**MRPS22 (28S ribosomal protein S22, mitochondrial) in Bos taurus [G3N3U9]**

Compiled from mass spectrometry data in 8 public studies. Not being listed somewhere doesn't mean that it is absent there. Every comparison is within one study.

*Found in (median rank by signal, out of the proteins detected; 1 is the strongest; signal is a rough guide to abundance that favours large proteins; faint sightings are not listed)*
- myoblasts; #1100 of 4800 (1 study)
- kidney; #1700 of 5200 (1 study)
- blastocyst; #1400 of 2200 (2 studies, 1300 to 1600)
- rumen epithelium; #1900 of 3000 (1 study)
- MDBK cells (Bos taurus with Caprine alphaherpesvirus 1); #2000 of 3100 (1 study)
- MDBK cells; #2100 of 3100 (1 study)
- granulosa cells; #2400 of 4100 (1 study)

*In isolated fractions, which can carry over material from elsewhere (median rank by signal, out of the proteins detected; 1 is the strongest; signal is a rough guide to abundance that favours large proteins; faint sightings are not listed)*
- heart, mitochondria; #620 of 3500 (1 study)